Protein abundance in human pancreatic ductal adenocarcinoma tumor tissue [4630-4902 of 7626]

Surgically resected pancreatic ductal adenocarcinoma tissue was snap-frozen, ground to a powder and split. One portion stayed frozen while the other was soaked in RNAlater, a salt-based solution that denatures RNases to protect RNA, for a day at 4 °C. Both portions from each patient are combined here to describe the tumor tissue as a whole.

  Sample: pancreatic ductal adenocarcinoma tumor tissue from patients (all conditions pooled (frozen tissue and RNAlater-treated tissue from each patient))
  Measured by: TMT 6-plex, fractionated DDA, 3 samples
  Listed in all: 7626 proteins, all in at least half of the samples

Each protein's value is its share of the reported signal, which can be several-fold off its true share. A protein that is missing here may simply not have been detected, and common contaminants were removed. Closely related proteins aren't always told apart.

Rank,Gene,Abundance (ppm)
4630,MICALL1,16
4631,CHST4,16
4632,TRMT1L,16
4633,TBCC,16
4634,RALBP1,16
4635,ARIH2,16
4636,USP48,16
4637,DERL3,16
4638,CSTF1,16
4639,STARD13,16
4640,GABARAP,16
4641,RAB2B,16
4642,CASP6,16
4643,DDX52,16
4644,SCAF11,16
4645,B3GALT6,16
4646,HMOX1,16
4647,ANAPC1,16
4648,PTER,15
4649,DNAJB4,15
4650,RILPL1,15
4651,HVCN1,15
4652,ZSWIM8,15
4653,TESC,15
4654,BBS7,15
4655,ARMC1,15
4656,ERBB2,15
4657,SARM1,15
4658,NELFE,15
4659,PTRHD1,15
4660,IRAK3,15
4661,FXR2,15
4662,SUGP1,15
4663,LSM14A,15
4664,NCS1,15
4665,QPCT,15
4666,ATP11B,15
4667,MOSPD2,15
4668,DNAJB12,15
4669,MIF4GD,15
4670,COA5,15
4671,GCC1,15
4672,CALHM6,15
4673,DCAKD,15
4674,SLC12A6,15
4675,IGHV1-3,15
4676,CORO2B,15
4677,MSLN,15
4678,CLCA1,15
4679,TBCK,15
4680,EMG1,15
4681,FER,15
4682,RNF13,15
4683,STARD7,15
4684,PSME3IP1,15
4685,EP400,15
4686,SLC27A2,15
4687,RPAP1,15
4688,DUOX2,15
4689,UTP6,15
4690,CDK9,15
4691,NFIX,15
4692,DIP2C,15
4693,TRIM4,15
4694,SLAIN2,15
4695,PGLYRP1,15
4696,PIK3CB,15
4697,LARP4B,15
4698,INTS2,15
4699,RIOX1,15
4700,VKORC1L1,15
4701,PLA2G15,15
4702,SMYD5,15
4703,VEZF1,15
4704,CCM2,15
4705,C2CD2,15
4706,FOXRED1,15
4707,FAM136A,15
4708,MYEF2,15
4709,AACS,15
4710,ZC3HAV1L,15
4711,CLIC3,15
4712,GAB2,15
4713,SCFD2,15
4714,SPART,15
4715,TRIM32,15
4716,UBE2R2,15
4717,SHMT1,15
4718,IGLC7,15
4719,CCL18,15
4720,DNAAF10,15
4721,H2AC21,15
4722,F3,15
4723,LSM3,15
4724,POLR1C,15
4725,FDX1,15
4726,AARSD1,15
4727,UVRAG,15
4728,VSIR,15
4729,SEPSECS,15
4730,FBXL8,15
4731,ARSL,15
4732,NUDT16L1,15
4733,PDZD11,15
4734,CPNE8/CPNE5,15
4735,RABGGTB,15
4736,PAK4,15
4737,GYPC,15
4738,BLOC1S1,15
4739,EDIL3,15
4740,PLEKHM2,15
4741,ALG12,15
4742,TRAPPC9,15
4743,PTGR3,15
4744,XYLB,14
4745,GALT,14
4746,DOP1A,14
4747,PIGK,14
4748,SLC38A10,14
4749,AFAP1L2,14
4750,TTC27,14
4751,AP1G2,14
4752,PIP4P1,14
4753,SSC5D,14
4754,DCAF7,14
4755,NIFK,14
4756,MAN1C1,14
4757,CEACAM8,14
4758,MAP4K3,14
4759,ABCB6,14
4760,EGLN1,14
4761,INA,14
4762,HEATR6,14
4763,RPS6KB1,14
4764,ZDHHC13,14
4765,TSPAN6,14
4766,NAAA,14
4767,CRACD,14
4768,MRPL16,14
4769,PTPRF,14
4770,SYTL1,14
4771,ADD2,14
4772,LIMK2,14
4773,SERPINA7,14
4774,RARS2,14
4775,L2HGDH,14
4776,PHF6,14
4777,IFT25,14
4778,PHC3,14
4779,EIF4E2,14
4780,EBP,14
4781,SLC17A5,14
4782,MZT2B/MZT2A,14
4783,IGSF8,14
4784,GFER,14
4785,FCGR1A,14
4786,PIP5K1C,14
4787,YTHDF1,14
4788,KLHL22,14
4789,SRPX,14
4790,C17orf75,14
4791,RANBP6,14
4792,NOP16,14
4793,UEVLD,14
4794,ITGB3,14
4795,RASSF5,14
4796,SLC9A1,14
4797,CAMKK2,14
4798,AUP1,14
4799,ANKLE2,14
4800,PDE5A,14
4801,RMC1,14
4802,PSTPIP1,14
4803,KIF21A,14
4804,RMND1,14
4805,CD5,14
4806,LMBRD2,14
4807,COA7,14
4808,RNASE6,14
4809,EPS8L1,14
4810,B3GAT3,14
4811,TSPAN4,14
4812,SBF2,14
4813,GTF3C2,14
4814,CC2D1B,14
4815,FABP1,14
4816,CNTRL,14
4817,PPP1R14A,14
4818,MFAP1,14
4819,SPN,14
4820,TCN1,14
4821,PNMA2,14
4822,WDR26,14
4823,ATG4B,14
4824,EFHD1,14
4825,NFKBIE,14
4826,CYBRD1,14
4827,MTMR12,14
4828,TFE3,14
4829,AMDHD2,14
4830,PITPNM1,14
4831,SP110,14
4832,ATP8B1,14
4833,NMT2,14
4834,POLR3GL,14
4835,STX11,14
4836,TYK2,14
4837,SLFN11,14
4838,RHBDF2,14
4839,PSD3,14
4840,NEDD4,14
4841,SLC2A3/SLC2A14,14
4842,TMBIM1,14
4843,SUOX,14
4844,ZC3H7A,14
4845,ZFYVE21,14
4846,ZFAND1,14
4847,APLP2,14
4848,CARD19,13
4849,METTL3,13
4850,MRPL4,13
4851,GLT8D1,13
4852,IRF6,13
4853,CRTAC1,13
4854,TRAPPC2L,13
4855,UPF2,13
4856,BAIAP2L1,13
4857,EXOSC3,13
4858,RASAL3,13
4859,MTRES1,13
4860,ADPGK,13
4861,NUMBL,13
4862,CLCN3,13
4863,GUF1,13
4864,IDI1,13
4865,GHITM,13
4866,AIFM2,13
4867,RBSN,13
4868,KCNAB2,13
4869,THNSL1,13
4870,CCDC90B,13
4871,CHI3L1,13
4872,NUP43,13
4873,RAB4B,13
4874,TARBP1,13
4875,OAS1,13
4876,COLEC12,13
4877,RECQL5,13
4878,ZWILCH,13
4879,GCLM,13
4880,RPS10/RPS10P5,13
4881,PTPRK,13
4882,KHDRBS3,13
4883,LSM5,13
4884,RCL1,13
4885,CERS5,13
4886,PPAN,13
4887,NCBP2AS2,13
4888,CCDC88B,13
4889,AVL9,13
4890,CASP3,13
4891,TMEM201,13
4892,UTP14A,13
4893,CMTM3,13
4894,POMGNT2,13
4895,TFPI,13
4896,MVD,13
4897,MAP3K5,13
4898,WDR3,13
4899,CDH5,13
4900,STUB1,13
4901,PFDN4,13
4902,PQBP1,13